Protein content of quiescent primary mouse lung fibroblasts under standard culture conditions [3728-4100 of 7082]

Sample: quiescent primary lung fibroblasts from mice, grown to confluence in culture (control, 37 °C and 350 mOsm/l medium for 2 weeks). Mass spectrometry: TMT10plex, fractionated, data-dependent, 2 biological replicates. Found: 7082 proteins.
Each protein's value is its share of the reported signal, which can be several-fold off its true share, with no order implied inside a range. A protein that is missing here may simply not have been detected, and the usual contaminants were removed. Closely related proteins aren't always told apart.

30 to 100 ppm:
gene,protein id,name
Aamdc,Q8R0P4,Mth938 domain-containing protein
Aatf,Q9JKX4,Protein AATF
Abhd11,Q8K4F5,sn-1-specific diacylglycerol lipase ABHD11
Adamts12,Q811B3,A disintegrin and metalloproteinase with thrombospondin motifs 12
Adamts4,Q8BNJ2,A disintegrin and metalloproteinase with thrombospondin motifs 4
Adarb1,Q91ZS8,Double-stranded RNA-specific editase 1
Aff4,Q9ESC8,AF4/FMR2 family member 4
Agfg2,Q80WC7,Arf-GAP domain and FG repeat-containing protein 2
Aktip,Q64362,AKT-interacting protein
Amotl2,Q8K371,Angiomotin-like protein 2
Ankrd28,Q505D1,Serine/threonine-protein phosphatase 6 regulatory ankyrin repeat subunit A
Ap1s1,P61967,AP-1 complex subunit sigma-1A
Ap3s1,Q9DCR2,AP-3 complex subunit sigma-1
Apoo,Q9DCZ4,MICOS complex subunit Mic26
Arfrp1,Q8BXL7,ADP-ribosylation factor-related protein 1
Arglu1,Q3UL36,Arginine and glutamate-rich protein 1
Arhgef17,Q80U35,Rho guanine nucleotide exchange factor 17
Arhgef18,Q6P9R4,Rho guanine nucleotide exchange factor 18
Arid1b,E9Q4N7,AT-rich interactive domain-containing protein 1B
Armc6,Q8BNU0,Armadillo repeat-containing protein 6
Armc8,Q9DBR3,Armadillo repeat-containing protein 8
Atp11b,Q6DFW5,Phospholipid-transporting ATPase IF
Atp6v1g1,Q9CR51,V-type proton ATPase subunit G 1
Aup1,P70295,Lipid droplet-regulating VLDL assembly factor AUP1
Baiap2,Q8BKX1,BAR/IMD domain-containing adapter protein 2
Bcar1,Q61140,Breast cancer anti-estrogen resistance protein 1
Bcl10,Q9Z0H7,B-cell lymphoma/leukemia 10
Bdh2,Q8JZV9,Dehydrogenase/reductase SDR family member 6
Bet1l,O35153,BET1-like protein
Birc2,Q62210,Baculoviral IAP repeat-containing protein 2
Bloc1s5,Q8R015,Biogenesis of lysosome-related organelles complex 1 subunit 5
Borcs5,Q9D920,BLOC-1-related complex subunit 5
Brcc3,P46737,Lys-63-specific deubiquitinase BRCC36
Bysl,O54825,Bystin
Cacnb3,P54285,Voltage-dependent L-type calcium channel subunit beta-3
Cant1,Q8VCF1,Soluble calcium-activated nucleotidase 1
Cap2,Q9CYT6,Adenylyl cyclase-associated protein 2
Capn5,O08688,Calpain-5
Carnmt1,Q80UY1,Carnosine N-methyltransferase
Ccdc25,Q78PG9,Coiled-coil domain-containing protein 25
Ccnt1,Q9QWV9,Cyclin-T1
Ccz1,Q8C1Y8,Vacuolar fusion protein CCZ1 homolog
Cd200,O54901,OX-2 membrane glycoprotein
Cdc34,Q8CFI2,Ubiquitin-conjugating enzyme E2 R1
Cdkn1b,P46414,Cyclin-dependent kinase inhibitor 1B
Cdkn2aip,Q8BI72,CDKN2A-interacting protein
Cebpb,P28033,CCAAT/enhancer-binding protein beta
Cfap418,Q3UJP5,Cilia- and flagella-associated protein 418
Clcc1,Q99LI2,Chloride channel CLIC-like protein 1
Cnot3,Q8K0V4,CCR4-NOT transcription complex subunit 3
Coa6,Q8BGD8,Cytochrome c oxidase assembly factor 6 homolog
Col4a5,Q80V57,Col4a5 protein
Commd4,Q9CQ02,COMM domain-containing protein 4
Commd7,Q8BG94,COMM domain-containing protein 7
Coro2b,Q8BH44,Coronin-2B
Cox6a1,P43024,"Cytochrome c oxidase subunit 6A1, mitochondrial"
Cpped1,Q8BFS6,Serine/threonine-protein phosphatase CPPED1
Crb2,Q80YA8,Protein crumbs homolog 2
Ctdp1,Q7TSG2,RNA polymerase II subunit A C-terminal domain phosphatase
Cybc1,Q3TYS2,Cytochrome b-245 chaperone 1
Dcaf13,Q6PAC3,DDB1- and CUL4-associated factor 13
Dctn5,Q9QZB9,Dynactin subunit 5
Dcxr,Q91X52,L-xylulose reductase
Ddx52,Q8K301,Probable ATP-dependent RNA helicase DDX52
Dennd2b,Q924W7,DENN domain-containing protein 2B
Dennd5a,Q6PAL8,DENN domain-containing protein 5A
Dera,Q91YP3,Deoxyribose-phosphate aldolase
Dhx38,Q80X98,Pre-mRNA-splicing factor ATP-dependent RNA helicase PRP16
Dis3l2,Q8CI75,DIS3-like exonuclease 2
Dnmt1,P13864,DNA (cytosine-5)-methyltransferase 1
Drap1,Q9D6N5,Dr1-associated corepressor
Dse,Q8BLI4,Dermatan-sulfate epimerase
Dtnbp1,Q91WZ8,Dysbindin
Dvl1,P51141,Segment polarity protein dishevelled homolog DVL-1
Dynlt1,P51807,Dynein light chain Tctex-type 1
Eed,Q921E6,Polycomb protein EED
Ehhadh,Q9DBM2,Peroxisomal bifunctional enzyme
Eif2s3y,Q9Z0N2,"Eukaryotic translation initiation factor 2 subunit 3, Y-linked"
Ell,O08856,RNA polymerase II elongation factor ELL
Eno2,P17183,Gamma-enolase
Epb41l5,Q8BGS1,Band 4.1-like protein 5
Ephb4,P54761,Ephrin type-B receptor 4
Ercc6l,Q8BHK9,DNA excision repair protein ERCC-6-like
Evl,P70429,Ena/VASP-like protein
Exosc6,Q8BTW3,Exosome complex component MTR3
Exosc8,Q9D753,Exosome complex component RRP43
Fabp3,P11404,"Fatty acid-binding protein, heart"
Fam20b,Q8VCS3,Glycosaminoglycan xylosylkinase
Fam3c,Q91VU0,Protein FAM3C
Fam98c,E9PYD1,"Family with sequence similarity 98, member C"
Fau,P62862,Ubiquitin-like FUBI-ribosomal protein eS30 fusion protein
Fbxo3,Q9DC63,F-box only protein 3
Fbxo4,Q8CHQ0,F-box only protein 4
Fdx1,P46656,"Adrenodoxin, mitochondrial"
Fgf2,P15655,Fibroblast growth factor 2
Fhdc1,Q3ULZ2,FH2 domain-containing protein 1
Ficd,Q8BIX9,Protein adenylyltransferase FICD
Fntb,Q8K2I1,Protein farnesyltransferase subunit beta
Frg1,P97376,Protein FRG1
Ftl1,P29391,Ferritin light chain 1
Ftsj3,Q9DBE9,pre-rRNA 2'-O-ribose RNA methyltransferase FTSJ3
Fxyd5,P97808,FXYD domain-containing ion transport regulator 5
Gab1,Q9QYY0,GRB2-associated-binding protein 1
Gabpa,Q00422,GA-binding protein alpha chain
Galm,Q8K157,Galactose mutarotase
Galnt1,O08912,Polypeptide N-acetylgalactosaminyltransferase 1
Ganc,Q8BVW0,Neutral alpha-glucosidase C
Gatd1,Q8BFQ8,Glutamine amidotransferase-like class 1 domain-containing protein 1
Gcat,O88986,"2-amino-3-ketobutyrate coenzyme A ligase, mitochondrial"
Ggct,Q9D7X8,Gamma-glutamylcyclotransferase
Gkap1,Q9JMB0,G kinase-anchoring protein 1
Golga1,Q9CW79,Golgin subfamily A member 1
Golph3l,Q8R088,Golgi phosphoprotein 3-like
Gorab,Q8BRM2,RAB6-interacting golgin
Grpel2,O88396,"GrpE protein homolog 2, mitochondrial"
Gstm4,Q8R5I6,Glutathione S-transferase Mu 4
Gstz1,Q9WVL0,Maleylacetoacetate isomerase
Gtf2f2,Q8R0A0,General transcription factor IIF subunit 2
Hacd3,Q8K2C9,Very-long-chain (3R)-3-hydroxyacyl-CoA dehydratase 3
Hccs,P53702,Holocytochrome c-type synthase
Hdac1,O09106,Histone deacetylase 1
Hdhd2,Q3UGR5,Haloacid dehalogenase-like hydrolase domain-containing protein 2
Hexim1,Q8R409,Protein HEXIM1
Hint2,Q9D0S9,Adenosine 5'-monophosphoramidase HINT2
Hint3,Q9CPS6,Adenosine 5'-monophosphoramidase HINT3
Hook2,Q7TMK6,Protein Hook homolog 2
Hsdl1,Q8BTX9,Inactive hydroxysteroid dehydrogenase-like protein 1
Ifnar2,O35664,Interferon alpha/beta receptor 2
Ift81,O35594,Intraflagellar transport protein 81 homolog
Ilkap,Q8R0F6,Integrin-linked kinase-associated serine/threonine phosphatase 2C
Ints1,Q6P4S8,Integrator complex subunit 1
Ints8,Q80V86,Integrator complex subunit 8
Ipo11,Q8K2V6,Importin-11
Itch,Q8C863,E3 ubiquitin-protein ligase Itchy
Jcad,Q5DTX6,Junctional cadherin 5-associated protein
Kctd10,Q922M3,BTB/POZ domain-containing adapter for CUL3-mediated RhoA degradation protein 3
Kdm2a,P59997,Lysine-specific demethylase 2A
Kgd4,Q9CQX8,Alpha-ketoglutarate dehydrogenase component 4
Kif13a,Q9EQW7,Kinesin-like protein KIF13A
Kifap3,P70188,Kinesin-associated protein 3
Kifbp,Q6ZPU9,KIF-binding protein
Klc2,O88448,Kinesin light chain 2
L2hgdh,Q91YP0,"L-2-hydroxyglutarate dehydrogenase, mitochondrial"
Lama2,Q60675,Laminin subunit alpha-2
Lbh,Q9CX60,Protein LBH
Lcmt1,A2RTH5,Leucine carboxyl methyltransferase 1
Ldlrap1,Q8C142,Low density lipoprotein receptor adapter protein 1
Lhpp,Q9D7I5,Phospholysine phosphohistidine inorganic pyrophosphate phosphatase
Lin7c,O88952,Protein lin-7 homolog C
Lmf1,Q3U3R4,Lipase maturation factor 1
Lonp2,Q9DBN5,"Lon protease homolog 2, peroxisomal"
Loxl3,Q9Z175,Lysyl oxidase homolog 3
Lrrc1,Q80VQ1,Leucine-rich repeat-containing protein 1
Lrrc8d,Q8BGR2,Volume-regulated anion channel subunit LRRC8D
Lsg1,Q3UM18,Large subunit GTPase 1 homolog
Maip1,Q8BHE8,"m-AAA protease-interacting protein 1, mitochondrial"
Map3k2,Q61083,Mitogen-activated protein kinase kinase kinase 2
Map4k3,Q99JP0,Mitogen-activated protein kinase kinase kinase kinase 3
Mapk12,O08911,Mitogen-activated protein kinase 12
Mapk14,P47811,Mitogen-activated protein kinase 14
Mapk8,Q91Y86,Mitogen-activated protein kinase 8
Mbd3,Q9Z2D8,Methyl-CpG-binding domain protein 3
Mcat,Q8R3F5,"Malonyl-CoA-acyl carrier protein transacylase, mitochondrial"
Mcm3,P25206,DNA replication licensing factor MCM3
Mcm6,P97311,DNA replication licensing factor MCM6
Mdn1,J3QMC5,Midasin
Meak7,Q8K0P3,MTOR-associated protein MEAK7
Mepce,Q8K3A9,7SK snRNA methylphosphate capping enzyme
Mettl13,Q91YR5,eEF1A lysine and N-terminal methyltransferase
Mfap1b/Mfap1a,C0HKD9,Microfibrillar-associated protein 1B
Mgp,P19788,Matrix Gla protein
Mib1,Q80SY4,E3 ubiquitin-protein ligase MIB1
Mlycd,Q99J39,"Malonyl-CoA decarboxylase, mitochondrial"
Mocos,Q14CH1,Molybdenum cofactor sulfurase
Morf4l1,P60762,Mortality factor 4-like protein 1
Mpp7,Q8BVD5,MAGUK p55 subfamily member 7
Mrpl10,Q3TBW2,Large ribosomal subunit protein uL10m
Mrpl17,Q9D8P4,Large ribosomal subunit protein bL17m
Mrpl18,Q9CQL5,Large ribosomal subunit protein uL18m
Mrpl19,Q9D338,Large ribosomal subunit protein bL19m
Mrpl37,Q921S7,Large ribosomal subunit protein mL37
Mrpl45,Q9D0Q7,Large ribosomal subunit protein mL45
Mrpl50,Q8VDT9,Large ribosomal subunit protein mL50
Mrpl53,Q9D1H8,Large ribosomal subunit protein mL53
Mrps17,Q9CQE3,Small ribosomal subunit protein uS17m
Mrtfb,P59759,Myocardin-related transcription factor B
Mrto4,Q9D0I8,mRNA turnover protein 4 homolog
Mtap,Q9CQ65,S-methyl-5'-thioadenosine phosphorylase
Mtpap,Q9D0D3,"Poly(A) RNA polymerase, mitochondrial"
Myadm,O35682,Myeloid-associated differentiation marker
Myo9a,Q8C170,Unconventional myosin-IXa
Ncbp2,Q9CQ49,Nuclear cap-binding protein subunit 2
ND1,A0A023J6F7,NADH-ubiquinone oxidoreductase chain 1
Ndc1,Q8VCB1,Nucleoporin NDC1
Ndel1,Q9ERR1,Nuclear distribution protein nudE-like 1
Ndrg3,Q9QYF9,Protein NDRG3
Ndufa2,Q9CQ75,NADH dehydrogenase [ubiquinone] 1 alpha subcomplex subunit 2
Ndufa3,Q9CQ91,NADH dehydrogenase [ubiquinone] 1 alpha subcomplex subunit 3
Ndufaf7,Q9CWG8,"Protein arginine methyltransferase NDUFAF7, mitochondrial"
Ndufb3,Q9CQZ6,NADH dehydrogenase [ubiquinone] 1 beta subcomplex subunit 3
Ndufs8,Q8K3J1,"NADH dehydrogenase [ubiquinone] iron-sulfur protein 8, mitochondrial"
Nek1,P51954,Serine/threonine-protein kinase Nek1
Nelfcd,Q922L6,Negative elongation factor D
Ngly1,Q9JI78,Peptide-N(4)-(N-acetyl-beta-glucosaminyl)asparagine amidase
Nhlrc3,Q8CCH2,NHL repeat-containing protein 3
Nipbl,Q6KCD5,Nipped-B-like protein
Nkiras2,Q9CR56,NF-kappa-B inhibitor-interacting Ras-like protein 2
Nme3,Q9WV85,Nucleoside diphosphate kinase 3
Nmes1,Q810Q5,Normal mucosa of esophagus-specific gene 1 protein
Nob1,Q8BW10,RNA-binding protein NOB1
Nol9,Q3TZX8,Polynucleotide 5'-hydroxyl-kinase NOL9
Numb,Q9QZS3,Protein numb homolog
Oard1,Q8R5F3,ADP-ribose glycohydrolase OARD1
Osbpl3,Q9DBS9,Oxysterol-binding protein-related protein 3
Osbpl5,Q9ER64,Oxysterol-binding protein-related protein 5
Otud6b,Q8K2H2,Deubiquitinase OTUD6B
Pak1ip1,Q9DCE5,p21-activated protein kinase-interacting protein 1
Pak3,Q61036,Serine/threonine-protein kinase PAK 3
Pald1,P70261,Paladin
Pan2,Q8BGF7,PAN2-PAN3 deadenylation complex catalytic subunit Pan2
Papss2,O88428,Bifunctional 3'-phosphoadenosine 5'-phosphosulfate synthase 2
Pard6b,Q9JK83,Partitioning defective 6 homolog beta
Paxbp1,P58501,PAX3- and PAX7-binding protein 1
Pcid2,Q8BFV2,PCI domain-containing protein 2
Pcyt1b,Q811Q9,Choline-phosphate cytidylyltransferase B
Pde4dip,Q80YT7,Myomegalin
Pdgfrl,Q6PE55,Platelet-derived growth factor receptor-like protein
Pdrg1,P59048,p53 and DNA damage-regulated protein 1
Pex14,Q9R0A0,Peroxisomal membrane protein PEX14
Phf1,Q9Z1B8,PHD finger protein 1
Pigg,D3Z3Y1,"Phosphatidylinositol glycan anchor biosynthesis, class G"
Pin4,Q9CWW6,Peptidyl-prolyl cis-trans isomerase NIMA-interacting 4
Pisd,Q8BSF4,"Phosphatidylserine decarboxylase proenzyme, mitochondrial"
Pithd1,Q8BWR2,PITH domain-containing protein 1
Pja1,O55176,E3 ubiquitin-protein ligase Praja-1
Pld3,O35405,5'-3' exonuclease PLD3
Polr1d,P97304,DNA-directed RNA polymerases I and III subunit RPAC2
Pom121,Q8K3Z9,Nuclear envelope pore membrane protein POM 121
Pphln1,Q8K2H1,Periphilin-1
Ppil1,Q9D0W5,Peptidyl-prolyl cis-trans isomerase-like 1
Ppp1r13l,Q5I1X5,RelA-associated inhibitor
Ppp2cb,P62715,Serine/threonine-protein phosphatase 2A catalytic subunit beta isoform
Ppp3cb,P48453,Serine/threonine-protein phosphatase 2B catalytic subunit beta isoform
Ppp4c,P97470,Serine/threonine-protein phosphatase 4 catalytic subunit
Prcp,Q7TMR0,Lysosomal Pro-X carboxypeptidase
Prkdc,P97313,DNA-dependent protein kinase catalytic subunit
Prmt3,Q922H1,Protein arginine N-methyltransferase 3
Psmg3,Q9CZH3,Proteasome assembly chaperone 3
Ptbp3,Q8BHD7,Polypyrimidine tract-binding protein 3
Ptpn12,P35831,Tyrosine-protein phosphatase non-receptor type 12
Ptpn14,Q62130,Tyrosine-protein phosphatase non-receptor type 14
Ptprg,Q05909,Receptor-type tyrosine-protein phosphatase gamma
Pus1,Q9WU56,Pseudouridylate synthase 1 homolog
Q8VE95,Q8VE95,UPF0598 protein C8orf82 homolog
Qsox1,Q8BND5,Sulfhydryl oxidase 1
Rab3b,Q9CZT8,Ras-related protein Rab-3B
Rab6b,P61294,Ras-related protein Rab-6B
Rabac1,Q9Z0S9,Prenylated Rab acceptor protein 1
Ralgapb,Q8BQZ4,Ral GTPase-activating protein subunit beta
Ramac,Q9CQY2,RNA guanine-N7 methyltransferase activating subunit
Rap2b,P61226,Ras-related protein Rap-2b
Rap2c,Q8BU31,Ras-related protein Rap-2c
Rapgef1,Q91ZZ2,CRK SH3-binding GNRP
Rbfox2,Q8BP71,RNA binding protein fox-1 homolog 2
Rbm6,S4R1W5,RNA binding motif protein 6
Rdh14,Q9ERI6,Retinol dehydrogenase 14
Rfc4,Q99J62,Replication factor C subunit 4
Rflnb,Q5SVD0,Refilin-B
Rftn1,Q6A0D4,Raftlin
Rgl3,Q3UYI5,Ral guanine nucleotide dissociation stimulator-like 3
Rgs3,Q9DC04,Regulator of G-protein signaling 3
Riox2,Q8CD15,Ribosomal oxygenase 2
Rmdn1,Q9DCV4,Regulator of microtubule dynamics protein 1
Rnasel,Q05921,2-5A-dependent ribonuclease
Rnd3,P61588,Rho-related GTP-binding protein RhoE
Rnf31,Q924T7,E3 ubiquitin-protein ligase RNF31
RO60,O08848,RNA-binding protein Ro60
Rpap2,Q8VC34,Putative RNA polymerase II subunit B1 CTD phosphatase Rpap2
Rpl34,Q9D1R9,Large ribosomal subunit protein eL34
Rrp12,Q6P5B0,RRP12-like protein
Rsbn1,Q80T69,Lysine-specific demethylase 9
Rtkn,Q8C6B2,Rhotekin
Rtn1,Q8K0T0,Reticulon-1
Rtn2,O70622,Reticulon-2
Rusf1,Q91W34,RUS family member 1
Rwdd4,Q9CPR1,RWD domain-containing protein 4
S100g,P97816,Protein S100-G
Saa3,P04918,Serum amyloid A-3 protein
Safb2,Q80YR5,Scaffold attachment factor B2
Sars2,Q9JJL8,"Serine--tRNA ligase, mitochondrial"
Scrn2,Q8VCA8,Secernin-2
Sdhaf2,Q8C6I2,"Succinate dehydrogenase assembly factor 2, mitochondrial"
Sdhc,Q9CZB0,"Succinate dehydrogenase cytochrome b560 subunit, mitochondrial"
Sephs2,P97364,"Selenide, water dikinase 2"
Sepsecs,Q6P6M7,O-phosphoseryl-tRNA(Sec) selenium transferase
Setd1a,E9PYH6,Histone-lysine N-methyltransferase SETD1A
Sgcb,P82349,Beta-sarcoglycan
Sh3bp4,Q921I6,SH3 domain-binding protein 4
Sh3rf1,Q69ZI1,E3 ubiquitin-protein ligase SH3RF1
Shtn1,Q8K2Q9,Shootin-1
Slc12a2,P55012,Solute carrier family 12 member 2
Slc30a7,Q9JKN1,Zinc transporter 7
Slc35b2,Q91ZN5,Adenosine 3'-phospho 5'-phosphosulfate transporter 1
Slc7a5,Q9Z127,Large neutral amino acids transporter small subunit 1
Slc9a1,Q61165,Sodium/hydrogen exchanger 1
Smad5,P97454,Mothers against decapentaplegic homolog 5
Smap1,Q91VZ6,Stromal membrane-associated protein 1
Smarcb1,Q9Z0H3,SWI/SNF-related matrix-associated actin-dependent regulator of chromatin subfamily B member 1
Smndc1,Q8BGT7,Survival of motor neuron-related-splicing factor 30
Smpd4,Q6ZPR5,Sphingomyelin phosphodiesterase 4
Sort1,Q6PHU5,Sortilin
Sp100,O35892,Nuclear autoantigen Sp-100
Spg11,Q3UHA3,Spatacsin
Srpk1,O70551,SRSF protein kinase 1
Stim2,P83093,Stromal interaction molecule 2
Stx3,Q64704,Syntaxin-3
Suox,Q8R086,"Sulfite oxidase, mitochondrial"
Susd2,Q9DBX3,Sushi domain-containing protein 2
Synpo2,Q91YE8,Synaptopodin-2
Tap1,P21958,Antigen peptide transporter 1
Tcf25,Q8R3L2,Ribosome quality control complex subunit TCF25
Tecpr1,Q80VP0,Tectonin beta-propeller repeat-containing protein 1
Tex10,Q3URQ0,Testis-expressed protein 10
Tex264,E9Q137,Testis-expressed protein 264 homolog
Tgfbr3,O88393,Transforming growth factor beta receptor type 3
Thnsl1,Q8BH55,Threonine synthase-like 1
Thumpd3,P97770,tRNA (guanine(6)-N(2))-methyltransferase THUMP3
Timm10,P62073,Mitochondrial import inner membrane translocase subunit Tim10
Timm23,Q9WTQ8,Mitochondrial import inner membrane translocase subunit Tim23
Timp1,P12032,Metalloproteinase inhibitor 1
Tle3,Q08122,Transducin-like enhancer protein 3
Tlk2,O55047,Serine/threonine-protein kinase tousled-like 2
Tmed1,Q3V009,Transmembrane emp24 domain-containing protein 1
Tmem119,Q8R138,Transmembrane protein 119
Tmem209,Q8BRG8,Transmembrane protein 209
Tnrc6b,Q8BKI2,Trinucleotide repeat-containing gene 6B protein
Tor1aip2,Q8BYU6,Torsin-1A-interacting protein 2
Tox4,Q8BU11,TOX high mobility group box family member 4
Tp53bp2,Q8CG79,Apoptosis-stimulating of p53 protein 2
Trappc9,Q3U0M1,Trafficking protein particle complex subunit 9
Trmt5,Q9D0C4,tRNA (guanine(37)-N(1))-methyltransferase
Trrap,Q80YV3,Transformation/transcription domain-associated protein
Ttc28,Q80XJ3,Tetratricopeptide repeat protein 28
Ttc39c,Q8VE09,Tetratricopeptide repeat protein 39C
Tti2,Q8BGV4,TELO2-interacting protein 2
Tut1,Q8R3F9,Speckle targeted PIP5K1A-regulated poly(A) polymerase
Txlna,Q6PAM1,Alpha-taxilin
Txndc9,Q9CQ79,Thioredoxin domain-containing protein 9
Ube2f,Q9CY34,NEDD8-conjugating enzyme UBE2F
Ublcp1,Q8BGR9,Ubiquitin-like domain-containing CTD phosphatase 1
Ulk1,O70405,Serine/threonine-protein kinase ULK1
Uqcr10,Q8R1I1,Cytochrome b-c1 complex subunit 9
Usp25,P57080,Ubiquitin carboxyl-terminal hydrolase 25
Usp40,Q8BWR4,Ubiquitin carboxyl-terminal hydrolase 40
Utp6,Q8VCY6,U3 small nucleolar RNA-associated protein 6 homolog
Uxs1,Q91XL3,UDP-glucuronic acid decarboxylase 1
Vars2,Q3U2A8,"Valine--tRNA ligase, mitochondrial"
Vav2,Q60992,Guanine nucleotide exchange factor VAV2
Vps28,Q9D1C8,Vacuolar protein sorting-associated protein 28 homolog
Vps33a,Q9D2N9,Vacuolar protein sorting-associated protein 33A
Vps52,Q8C754,Vacuolar protein sorting-associated protein 52 homolog
Wdr37,Q8CBE3,WD repeat-containing protein 37
Wdr43,Q6ZQL4,WD repeat-containing protein 43
Wdr45,Q91VM3,WD repeat domain phosphoinositide-interacting protein 4
Wrnip1,Q91XU0,ATPase WRNIP1
Xpo5,Q924C1,Exportin-5
Xpr1,Q9R031,Solute carrier family 53 member 1
Yy1,Q00899,Transcriptional repressor protein YY1
Zbtb8os,Q505B7,Protein archease
Znf185,Q62394,Zinc finger protein 185
Znf330,Q922H9,Zinc finger protein 330
Znf622,Q91VY9,Cytoplasmic 60S subunit biogenesis factor ZNF622
Zwint,Q9CQU5,Outer kinetochore KNL1 complex subunit ZWINT